== Aedes aegypti 5577105 DUF3456 domain-containing protein ==

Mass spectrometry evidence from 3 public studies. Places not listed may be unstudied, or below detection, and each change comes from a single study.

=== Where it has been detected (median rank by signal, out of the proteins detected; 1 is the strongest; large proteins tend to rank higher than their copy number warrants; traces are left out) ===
  larva: rank 480 of 860 (1 study)
  Aag-2 cells: rank 890 of 1400 (1 study)
  testis (Aedes aegypti with Wolbachia pipientis): rank 1700 of 2400 (1 study)